Title: CHLRE_06g284550v5 NusG-like N-terminal domain-containing protein, Chlamydomonas reinhardtii

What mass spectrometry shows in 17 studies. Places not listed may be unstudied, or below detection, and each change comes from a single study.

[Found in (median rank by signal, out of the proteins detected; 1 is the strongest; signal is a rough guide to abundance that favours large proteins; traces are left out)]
  cultured cells [#1300 of 2700 (15 studies, middle half 1100 to 1400)]

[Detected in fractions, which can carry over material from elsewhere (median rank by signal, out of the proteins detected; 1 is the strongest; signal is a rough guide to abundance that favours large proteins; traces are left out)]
  cultured cells, membranes [#360 of 1800 (1 study)]

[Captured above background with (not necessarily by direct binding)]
  anti-HA pull-downs from Chlamydomonas reinhardtii cells; HA-tagged uS3 pull-down (chloramphenicol) vs wild-type untagged control pull-down: 36x (n=3)